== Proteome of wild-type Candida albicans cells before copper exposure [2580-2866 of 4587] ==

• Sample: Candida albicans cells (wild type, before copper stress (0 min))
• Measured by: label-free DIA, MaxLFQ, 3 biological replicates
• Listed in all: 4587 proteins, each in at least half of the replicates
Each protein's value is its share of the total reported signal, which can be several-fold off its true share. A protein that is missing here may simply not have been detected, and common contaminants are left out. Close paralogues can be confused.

• CAALFM_CR03860CA Mitochondrial inner membrane i-AAA protease supercomplex subunit MGR3  19 ppm
• CAALFM_C504150CA t-SNARE affecting a late Golgi compartment protein 1  19 ppm
• CAALFM_C302090CA DUF1749-domain-containing protein  19 ppm
• RRD2 Serine/threonine-protein phosphatase 2A activator 2  19 ppm
• CAALFM_C403560WA Clathrin/coatomer adaptor adaptin-like N-terminal domain-containing protein  19 ppm
• COG6 Conserved oligomeric Golgi complex subunit 6  19 ppm
• DFG5 Mannan endo-1,6-alpha-mannosidase DFG5  19 ppm
• TUB4 Tubulin gamma chain  19 ppm
• FUN30 DNA helicase  19 ppm
• CAALFM_C305460WA Amino acid transporter transmembrane domain-containing protein  19 ppm
• CAALFM_C114520WA Uncharacterized protein  19 ppm
• MAD1 Spindle assembly checkpoint component MAD1  19 ppm
• CAALFM_C209070CA Phospholipid/glycerol acyltransferase domain-containing protein  19 ppm
• HLJ1 Type I HSP40 co-chaperone  18 ppm
• PEX13 Peroxisomal membrane protein PEX13  18 ppm
• CAALFM_CR05500CA Armadillo-like helical domain-containing protein  18 ppm
• PRC3 Carboxypeptidase  18 ppm
• CAALFM_C300470WA Calcineurin-like phosphoesterase domain-containing protein  18 ppm
• RIM15 non-specific serine/threonine protein kinase  18 ppm
• RNH1 Ribonuclease H  18 ppm
• CAALFM_C703030WA Uncharacterized protein  18 ppm
• CAALFM_C300950CA peptidylprolyl isomerase  18 ppm
• GOR1 Glyoxylate reductase  18 ppm
• CHS2 chitin synthase  18 ppm
• NPR1 non-specific serine/threonine protein kinase  18 ppm
• SRB4 Mediator of RNA polymerase II transcription subunit 17  18 ppm
• CAALFM_C205020WA Early meiotic induction protein 1  18 ppm
• CAALFM_C701190WA 5'-(N(7)-methyl 5'-triphosphoguanosine)-(mRNA) diphosphatase  18 ppm
• CAALFM_CR04110WA H/ACA ribonucleoprotein complex non-core subunit NAF1  18 ppm
• CAALFM_CR07340CA Uncharacterized protein  18 ppm
• CAALFM_C502510CA Uncharacterized protein  18 ppm
• SMM1 Smm1p  18 ppm
• PAN2 PAN2-PAN3 deadenylation complex catalytic subunit PAN2  18 ppm
• CAALFM_C305410WA Protein MAM3  18 ppm
• CAALFM_C703980WA ER membrane protein complex subunit 4  18 ppm
• YCG1 Condensin subunit  18 ppm
• CAALFM_C400800WA Non-structural maintenance of chromosomes element 4  18 ppm
• CAALFM_C200190CA Peroxisome biogenesis protein  18 ppm
• OGG1 DNA-(apurinic or apyrimidinic site) lyase  18 ppm
• STV1 V-type proton ATPase subunit a  18 ppm
• CAALFM_C111740WA Uncharacterized protein  18 ppm
• CAALFM_CR08290WA Arf-GAP domain-containing protein  18 ppm
• CAALFM_C100510WA 3-methyl-2-oxobutanoate hydroxymethyltransferase  18 ppm
• CAALFM_C210720CA Probable magnesium transporter  18 ppm
• RAV2 Rav2p  18 ppm
• DUS4 tRNA-dihydrouridine synthase  18 ppm
• MGR1 Mitochondrial inner membrane i-AAA protease complex subunit MGR1  18 ppm
• RAD7 UV-damaged DNA-binding protein  18 ppm
• CAALFM_C602960WA Cysteine synthase  18 ppm
• CAALFM_C205560WA NAD-dependent epimerase/dehydratase domain-containing protein  18 ppm
• CAALFM_CR03200CA Ribonuclease P/MRP protein subunit  18 ppm
• CAALFM_C104910CA Methyltransferase type 11 domain-containing protein  18 ppm
• SNF2 SWI/SNF catalytic subunit  18 ppm
• CAALFM_C702470CA ER membrane protein complex subunit 3  18 ppm
• CWC22 Pre-mRNA-splicing factor CWC22  18 ppm
• SMC6 DNA repair protein  18 ppm
• CEX1 Cex1p  18 ppm
• MDE1 Methylthioribulose-1-phosphate dehydratase  18 ppm
• CAALFM_CR01570WA peptidyl-tRNA hydrolase  18 ppm
• POL32 DNA polymerase delta subunit 3  18 ppm
• CAALFM_C503490CA Uncharacterized protein  18 ppm
• CAALFM_C112540WA Uncharacterized protein  18 ppm
• CAALFM_C500920WA Spliceosomal protein DIB1  18 ppm
• OSM2 Fumarate reductase  18 ppm
• RSE1 Pre-mRNA-splicing factor RSE1  18 ppm
• EBP7 Ebp7p  18 ppm
• FMP28 DNL-type domain-containing protein  18 ppm
• ROD1 Rod1p  18 ppm
• HRK1 non-specific serine/threonine protein kinase  18 ppm
• UFE1 Ufe1p  18 ppm
• GNT1 Glucose N-acetyltransferase 1  18 ppm
• APM4 Apm4p  18 ppm
• CAALFM_C505130CA Dephospho-CoA kinase  18 ppm
• VPS35 Vacuolar protein sorting-associated protein 35  18 ppm
• CAALFM_C305680WA Ubiquitin-conjugating enzyme E2 6  18 ppm
• CAALFM_CR10390WA Trafficking protein particle complex subunit  18 ppm
• DBP6 ATP-dependent RNA helicase DBP6  18 ppm
• BIG1 Protein BIG1  17 ppm
• ERG24 Delta(14)-sterol reductase ERG24  17 ppm
• SWI6 Transcriptional regulator  17 ppm
• CHS7 Chitin synthase export chaperone  17 ppm
• SPC98 Spindle pole body component  17 ppm
• CAALFM_C300730WA PUM-HD domain-containing protein  17 ppm
• ALG5 dolichyl-phosphate beta-glucosyltransferase  17 ppm
• CAALFM_C603820CA MoaB/Mog domain-containing protein  17 ppm
• CAALFM_C303560WA Aminopeptidase  17 ppm
• CAALFM_C111600WA Svp26p  17 ppm
• ARG1 Argininosuccinate synthase  17 ppm
• PHO86 Pho86p  17 ppm
• RAD1 SsDNA endodeoxyribonuclease  17 ppm
• SFP1 Zinc-coordinating transcription factor  17 ppm
• IST1 Ist1p  17 ppm
• CAALFM_C111930WA PH domain-containing protein  17 ppm
• CUP2 Cup2p  17 ppm
• CAALFM_C701930CA Uncharacterized protein  17 ppm
• CAALFM_C205040CA Vacuolar membrane protein  17 ppm
• CAALFM_CR10500CA Serine aminopeptidase S33 domain-containing protein  17 ppm
• AGE1 ADP-ribosylation factor GTPase-activating protein  17 ppm
• ALG13 UDP-N-acetylglucosamine transferase subunit ALG13  17 ppm
• CRL1 Rho family GTPase  17 ppm
• DOS2 Dos2p  17 ppm
• CLP1 mRNA cleavage and polyadenylation factor CLP1  17 ppm
• CAALFM_C504420WA Phospholipid scramblase  17 ppm
• LRO1 Phospholipid:diacylglycerol acyltransferase  17 ppm
• CAALFM_C600210WA 2-aminoadipate transaminase  17 ppm
• SUA71 Transcription initiation factor IIB  17 ppm
• CAALFM_CR05900WA Oxidant-induced cell-cycle arrest protein 5  17 ppm
• CDL1 Cdl1p  17 ppm
• CAALFM_C104110WA Lysophosphatidic acid acyltransferase  17 ppm
• TOS4 Tos4p  17 ppm
• CAALFM_C105790WA Uncharacterized protein  17 ppm
• CAALFM_C502990WA NADH dehydrogenase [ubiquinone] 1 alpha subcomplex subunit  17 ppm
• CAALFM_C112370WA Uncharacterized protein  17 ppm
• CAALFM_C201920CA Patatin-like phospholipase domain-containing protein CaO19.1504  17 ppm
• VPS16 Probable vacuolar protein sorting-associated protein 16 homolog  17 ppm
• SRB5 Mediator of RNA polymerase II transcription subunit 18  17 ppm
• CAALFM_C703160WA Uncharacterized protein  17 ppm
• TDS4 Transcription factor IIIB 70 kDa subunit  17 ppm
• MOB1 Mob1p  17 ppm
• CAALFM_C701720WA Sulfhydryl oxidase  17 ppm
• CAALFM_CR05980WA Ubiquitin carboxyl-terminal hydrolase 2  17 ppm
• HOS2 Histone deacetylase  17 ppm
• CAALFM_C305550CA Peptidyl-prolyl cis-trans isomerase  17 ppm
• BOI2 Boi2p  17 ppm
• PRS proline--tRNA ligase  17 ppm
• NGG1 Histone acetyltransferase  17 ppm
• ABD1 mRNA cap guanine-N(7) methyltransferase  17 ppm
• CAALFM_C405640CA 1-(5-phosphoribosyl)-5-[(5-phosphoribosylamino)methylideneamino] imidazole-4-carboxamide isomerase  17 ppm
• CAALFM_C401650CA Cleavage polyadenylation factor subunit  17 ppm
• CAALFM_C405650WA Protein FAF1  17 ppm
• AUR1 Inositol phosphorylceramide synthase  17 ppm
• PNG1 Peptide-N(4)-(N-acetyl-beta-glucosaminyl)asparagine amidase  17 ppm
• COX17 Copper metallochaperone  17 ppm
• TRP1 N-(5'-phosphoribosyl)anthranilate isomerase  17 ppm
• SRB6 Mediator of RNA polymerase II transcription subunit 22  17 ppm
• CAALFM_C307380WA RING-type domain-containing protein  17 ppm
• SEC10 Exocyst subunit  17 ppm
• CAALFM_C108680CA Calcium-binding protein NCS-1  17 ppm
• MBP1 Transcription factor MBP1  17 ppm
• CLA4 Serine/threonine-protein kinase CLA4  17 ppm
• CAALFM_C401930CA Oxidoreductase-like domain-containing protein  17 ppm
• TAH18 NADPH-dependent diflavin oxidoreductase 1  17 ppm
• PET127 Pet127p  17 ppm
• FOX3 acetyl-CoA C-acyltransferase  17 ppm
• PHO91 Pho91p  17 ppm
• NSG2 Uncharacterized protein  16 ppm
• CGR1 Cell growth-regulated gene 1 protein  16 ppm
• TIP20 Tip20p  16 ppm
• CAALFM_C604450WA Obg-like ATPase homolog  16 ppm
• NRM1 Nrm1p  16 ppm
• CHZ1 Histone H2A.Z-specific chaperone CHZ1  16 ppm
• CAALFM_C402460WA ER lumen protein-retaining receptor  16 ppm
• CAALFM_C400590CA ENTH domain-containing protein  16 ppm
• CAALFM_C112920CA Protein YIP  16 ppm
• CAALFM_CR08040WA carnosine N-methyltransferase  16 ppm
• CAALFM_C502500CA PUM-HD domain-containing protein  16 ppm
• CAALFM_C600920WA Mic17p  16 ppm
• CAALFM_C307920WA Uncharacterized protein  16 ppm
• DPB2 DNA polymerase epsilon subunit B  16 ppm
• CAALFM_C111900CA UPF3 domain-containing protein  16 ppm
• GPI8 GPI-anchor transamidase  16 ppm
• RAP1 DNA-binding protein RAP1  16 ppm
• CAALFM_C403080WA Uncharacterized protein  16 ppm
• CAALFM_C204180CA Mitochondrial thiamine pyrophosphate carrier 1  16 ppm
• CAALFM_C503440WA Uncharacterized protein  16 ppm
• CTR86 Ataxin-10 homolog  16 ppm
• FCY21 Purine-cytosine permease  16 ppm
• HDA1 Histone deacetylase HDA1  16 ppm
• CAALFM_CR00810WA M-phase phosphoprotein 6  16 ppm
• CAALFM_C109790CA TRAMP complex RNA-binding subunit  16 ppm
• MAD2 Spindle assembly checkpoint component MAD2  16 ppm
• CAALFM_C603310WA L domain-like protein  16 ppm
• CAALFM_C503930CA Calcineurin-like phosphoesterase domain-containing protein  16 ppm
• SLP3 Band 7 domain-containing protein  16 ppm
• CAALFM_C208390WA AB hydrolase-1 domain-containing protein  16 ppm
• VPS53 Vps53p  16 ppm
• CAALFM_CR01380WA Uncharacterized protein  16 ppm
• RAD3 DNA 5'-3' helicase  16 ppm
• FLO8 Transcriptional regulator of filamentous growth FLO8  16 ppm
• VID30(GID1)  16 ppm
• SAC7 Sac7p  16 ppm
• CAALFM_C403050CA Gly-Xaa carboxypeptidase  16 ppm
• TSR3 18S rRNA aminocarboxypropyltransferase  16 ppm
• DYN1 Dynein heavy chain, cytoplasmic  16 ppm
• NDU1 NADH dehydrogenase (Ubiquinone) complex I, assembly factor 6  16 ppm
• MED7 Mediator of RNA polymerase II transcription subunit 7  16 ppm
• CAALFM_C102270CA 2,4-dienoyl-CoA reductase [(3E)-enoyl-CoA-producing]  16 ppm
• CAALFM_C113130CA Amino acid permease/ SLC12A domain-containing protein  16 ppm
• TRY2 Transcriptional regulator of yeast form adherence 2  16 ppm
• MUP1 Mup1p  16 ppm
• CAALFM_C502920WA Trimethyllysine dioxygenase  16 ppm
• CAALFM_C703200CA Pyridoxamine 5'-phosphate oxidase Alr4036 family FMN-binding domain-containing protein  16 ppm
• CAALFM_C108700WA Uncharacterized protein  16 ppm
• CAALFM_CR06090WA Target of rapamycin complex subunit LST8  16 ppm
• EDC1 Enhancer of mRNA-decapping protein 1  16 ppm
• DES1 Sphingolipid delta(4)-desaturase  16 ppm
• CAALFM_C602980CA Pantothenate kinase  16 ppm
• PRP24 U6 snRNP complex subunit  16 ppm
• SAM37 SAM complex subunit  16 ppm
• YVH1 protein-tyrosine-phosphatase  16 ppm
• CAALFM_C104780CA Protein kinase domain-containing protein  16 ppm
• GUF1 Translation factor GUF1, mitochondrial  16 ppm
• MMS21 SUMO ligase  16 ppm
• CAALFM_C209590CA Mitochondrial thiamine pyrophosphate carrier 1  16 ppm
• RBT1 Cell wall protein RBT1  16 ppm
• TOM6 Tom6p  16 ppm
• OYE2 Probable NADPH dehydrogenase  16 ppm
• CAALFM_C107960WA Exosome complex protein  16 ppm
• CAALFM_CR03620CA Mitochondrial escape protein 2  16 ppm
• CAALFM_C102060WA Zinc-ribbon 15 domain-containing protein  16 ppm
• CAALFM_CR10040WA Uncharacterized protein  16 ppm
• CAALFM_C505140WA 2-dehydropantoate 2-reductase  15 ppm
• DOT1 Histone-lysine N-methyltransferase, H3 lysine-79 specific  15 ppm
• VPS13 Vacuolar protein sorting-associated protein  15 ppm
• CAALFM_C108770WA Ornithine cyclodeaminase  15 ppm
• PIF1 ATP-dependent DNA helicase PIF1  15 ppm
• CAALFM_C205170WA Thioesterase domain-containing protein  15 ppm
• COQ4 Ubiquinone biosynthesis protein COQ4, mitochondrial  15 ppm
• RAX1 Rax1p  15 ppm
• PEP8 Retromer subunit  15 ppm
• SWI4 Transcription factor MBP1  15 ppm
• KEX1 Pheromone-processing carboxypeptidase KEX1  15 ppm
• PEX5 Peroxisomal targeting signal receptor  15 ppm
• CAALFM_C406290WA Chromatin DNA-binding EKC/KEOPS complex subunit  15 ppm
• ROA1 Roa1p  15 ppm
• CAALFM_C306410CA Dolichyl-diphosphooligosaccharide--protein glycotransferase  15 ppm
• YBH3 Bax inhibitor 1  15 ppm
• CAALFM_C208450WA Uncharacterized protein  15 ppm
• CSU57 ESCRT-II subunit protein  15 ppm
• CAALFM_C502740WA Oxidoreductase  15 ppm
• CAALFM_C108240CA Phosphomutase  15 ppm
• GCN2 non-specific serine/threonine protein kinase  15 ppm
• BRO1 Vacuolar protein-sorting protein BRO1  15 ppm
• ROT2 Glucosidase II subunit alpha  15 ppm
• CAALFM_C101540WA UBA domain-containing protein  15 ppm
• CAALFM_CR08280WA U6 snRNA phosphodiesterase  15 ppm
• CAALFM_C301190CA DUF155 domain-containing protein  15 ppm
• CAALFM_C109440WA inorganic diphosphatase  15 ppm
• CAALFM_CR09230CA Striatin N-terminal domain-containing protein  15 ppm
• PRP28 Pre-mRNA-splicing ATP-dependent RNA helicase PRP28  15 ppm
• ROB1 Transcription factor ROB1  15 ppm
• MSS2 Protein MSS2, mitochondrial  15 ppm
• CHS1 chitin synthase  15 ppm
• DUG3 Glutamine amidotransferase subunit  15 ppm
• CAALFM_C501070CA Uncharacterized protein  15 ppm
• CAALFM_C404120CA TFIIH/NER complex subunit  15 ppm
• POS5 NADH kinase  15 ppm
• CAALFM_C704000WA F-box domain-containing protein  15 ppm
• MTM1 Mitochondrial thiamine pyrophosphate carrier 1  15 ppm
• IMP1 Mitochondrial inner membrane protease subunit  15 ppm
• CAALFM_C502830WA Vacuolar protein-sorting-associated protein 46  15 ppm
• ASF1 Histone chaperone ASF1  15 ppm
• MED15 Mediator of RNA polymerase II transcription subunit 15  15 ppm
• CAALFM_C200180CA Uricase  15 ppm
• CAALFM_C202500WA TAFII55 protein conserved region domain-containing protein  15 ppm
• NDC80 Probable kinetochore protein NDC80  15 ppm
• CAALFM_C302290WA DUF155 domain-containing protein  15 ppm
• DOA10 RING-type E3 ubiquitin transferase  15 ppm
• DPM3 Dolichol-phosphate mannosyltransferase subunit 3  15 ppm
• CAALFM_C500780CA Restriction of telomere capping protein 4  15 ppm
• CAALFM_C302760CA Nucleolar protein Dnt1-like N-terminal domain-containing protein  15 ppm
• CAALFM_CR00160CA Uncharacterized protein  15 ppm
• CAALFM_C208200WA Uncharacterized protein  15 ppm
• CAALFM_C101210WA Uncharacterized protein  15 ppm
• CAALFM_C106560WA Uncharacterized protein  15 ppm
• CAALFM_C109520CA Uncharacterized protein  15 ppm
• CAALFM_CR08330WA Uncharacterized protein  15 ppm
• CAALFM_C300160CA DUF4484 domain-containing protein  15 ppm
• TFC4 Transcription factor TFIIIC subunit  15 ppm
• CAALFM_C600500CA NEDD8-activating enzyme E1 catalytic subunit  15 ppm
• CAALFM_C305110WA Derlin  15 ppm
• BST1 GPI inositol-deacylase  15 ppm
• SLD1 Delta 8-(E)-sphingolipid desaturase  15 ppm
• CAALFM_C700330CA Threonylcarbamoyl-AMP synthase  15 ppm
• HAP2 Transcriptional activator HAP2  15 ppm
• CAALFM_C102040CA Ubiquitin-specific protease  15 ppm
• CAALFM_C205670CA tRNA-splicing endonuclease subunit Sen34  15 ppm
• CAALFM_C700380WA Mitochondrial thiamine pyrophosphate carrier 1  15 ppm
• CAALFM_C702080WA Glutaredoxin domain-containing protein  15 ppm
• SIN4 Mediator of RNA polymerase II transcription subunit 16  15 ppm
• CAALFM_CR10290CA Trs120p  15 ppm
• CAALFM_C207910CA Uncharacterized protein  15 ppm
• CAALFM_C500320WA Large ribosomal subunit protein bL34m  15 ppm
• PRP40 Pre-mRNA-processing protein PRP40  15 ppm
• CAALFM_CR08520CA Uncharacterized protein  15 ppm
• CAALFM_C701280CA Dihydrofolate synthetase  14 ppm
• MRS4 Mitochondrial thiamine pyrophosphate carrier 1  14 ppm